**Eef1b2, Elongation factor 1-beta, Rattus norvegicus**

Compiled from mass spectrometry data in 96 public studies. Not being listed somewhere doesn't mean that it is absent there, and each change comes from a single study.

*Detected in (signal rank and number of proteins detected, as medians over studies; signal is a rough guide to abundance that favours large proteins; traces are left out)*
  cultured neuronal cells — no. 59 of 6300 (1 study)
  bone marrow mesenchymal stromal cells — no. 77 of 7300 (1 study)
  PC12 cells — no. 67 of 3700 (2 studies, 55 to 79)
  RCS cells — no. 75 of 3400 (1 study)
  cardiac fibroblasts — no. 100 of 2800 (1 study)
  INS-1 cells — no. 160 of 5000 (1 study)
  cardiomyocytes — no. 160 of 4000 (3 studies, 130 to 200)
  cortical neurons — no. 160 of 3300 (2 studies, 150 to 180)
  INS-1E cells — no. 240 of 6300 (2 studies, 210 to 270)
  astrocytes — no. 160 of 2200 (2 studies, 130 to 180)
  Sertoli cells — no. 220 of 4400 (1 study)
  testis — no. 250 of 4400 (2 studies, 120 to 370)
  spermatids — no. 280 of 4200 (1 study)
  spermatocytes — no. 280 of 4300 (1 study)
  atrial cardiomyocytes — no. 290 of 4400 (1 study)
  ovary — no. 220 of 2400 (1 study)
  thymus — no. 310 of 3800 (1 study)
  NR8383 cells — no. 390 of 6000 (1 study)
  C6 cells — no. 160 of 770 (1 study)
  liver — no. 370 of 3500 (8 studies, middle half 280 to 590)
  spinal cord — no. 530 of 6200 (3 studies, 310 to 700)
  lung — no. 620 of 7600 (2 studies)
  heart primordium — no. 630 of 7200 (1 study)
  submandibular gland — no. 510 of 4700 (1 study)
  oligodendrocyte precursor cells — no. 450 of 3400 (1 study)
  kidney — no. 610 of 6200 (4 studies, 330 to 660)
  primary hepatocytes — no. 390 of 2200 (1 study)
  skeletal muscle — no. 490 of 3400 (1 study)
  neurointermediate lobe of pituitary — no. 730 of 7400 (2 studies, 450 to 1000)
  cerebellar white matter — no. 660 of 4900 (1 study)
  primitive heart tube — no. 850 of 7100 (1 study)
  spinal dorsal horn — no. 420 of 1700 (1 study)
  cerebellum molecular layer — no. 750 of 5100 (1 study)
  frontal cortex — no. 800 of 5800 (2 studies, 570 to 1000)
  prostate — no. 660 of 3900 (1 study)
  cerebral cortex — no. 680 of 3900 (1 study)
  brain — no. 650 of 3300 (7 studies, 270 to 830)
  nucleus accumbens — no. 930 of 5900 (2 studies, 520 to 1300)
  skin — no. 340 of 780 (1 study)
  trigeminal ganglion — no. 880 of 4800 (1 study)
  heart — no. 830 of 4200 (9 studies, middle half 640 to 880)
  hippocampus — no. 830 of 4200 (10 studies, middle half 620 to 840)
  colon — no. 550 of 1800 (1 study)
  neocortex — no. 740 of 3300 (1 study)
  heart left ventricle — no. 750 of 3300 (4 studies, 540 to 850)
  liver microtissues — no. 420 of 880 (1 study)
  medial amygdala — no. 980 of 4500 (1 study)
  right atrium — no. 1100 of 5700 (1 study)
  bronchoalveolar lavage fluid — no. 320 of 470 (1 study)
  medial prefrontal cortex — no. 1000 of 4500 (1 study)
  ependymal cells — no. 510 of 1100 (1 study)
  left atrium — no. 1200 of 5600 (1 study)
  visual cortex — no. 700 of 1900 (1 study)
  left ventricle — no. 1200 of 5400 (1 study)
  right ventricle — no. 1200 of 5300 (1 study)
  kidney tubules — no. 1300 of 5900 (1 study)
  cochlea — no. 760 of 2000 (1 study)
  periodontal ligament — no. 410 of 600 (1 study)
  R28 cells — no. 1100 of 4200 (1 study)
  glomerulus — no. 1300 of 6200 (1 study)
  cardiomyocyte-neuron co-culture — no. 860 of 2500 (1 study)

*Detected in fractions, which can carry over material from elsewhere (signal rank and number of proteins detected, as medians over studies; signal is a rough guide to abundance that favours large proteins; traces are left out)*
  INS-1E cells, membranes — no. 100 of 9300 (1 study)
  INS-1E cells, cytoplasm — no. 120 of 6800 (1 study)
  cultured neuronal cells, culture medium — no. 370 of 2900 (1 study)
  INS-1E cells, nucleus — no. 710 of 9300 (1 study)
  hippocampus, synaptosomes — no. 470 of 2100 (1 study)
  outer renal cortex, depleted of abundant proteins — no. 420 of 1500 (1 study)
  liver, microsomes — no. 870 of 5400 (1 study)
  frontal cortex, synaptosomes — no. 1000 of 6700 (1 study)
  right ventricle, mitochondria — no. 630 of 2500 (1 study)
  brain, synaptic vesicles — no. 780 of 3200 (1 study)

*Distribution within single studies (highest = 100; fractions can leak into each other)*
  fractions of INS-1E cells: membranes 100, cytoplasm 95, whole 50, nucleus 21

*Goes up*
  angiotumoroids of primary rat breast tumor cells co-cultured with adipose-derived microvascular fragments in low-attachment culture vs spheroids of rat adipose-derived microvascular fragments grown in low-attachment culture | angiotumoroid (tumor cells plus microvascular fragments) vs microvascular fragment spheroid | 1.6-fold (n=4)
  colon tissue of rats | TNBS-induced ulcerative colitis vs untreated control | 1.7-fold (n=3)
  colonic epithelial cells isolated from male Wistar Munich rats | bile acid diet (1% w/w, 10 days) vs control diet | 1.4-fold (n=5)
  membrane-enriched fraction of rat L6 myoblast cell line differentiated into myotubes | 7-day myotubes vs undifferentiated myoblasts | 1.7-fold (n=3)

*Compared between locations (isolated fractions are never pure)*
  Rattus norvegicus | brain vs liver | 1.5-fold lower (n=3)
  Rattus norvegicus INS-1E cells | membrane fraction vs total lysate | 1.6-fold higher (n=3)
  Rattus norvegicus INS-1E cells | nucleus vs total lysate | 2.2-fold lower (n=3)
  Rattus norvegicus | kidney vs liver | 1.7-fold lower (n=3)

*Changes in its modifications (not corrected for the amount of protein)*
  S128 phosphorylation (A6IPG1): differentiated rat L6 myotubes | hyperosmotic stress vs untreated | 4.3-fold higher (n=3)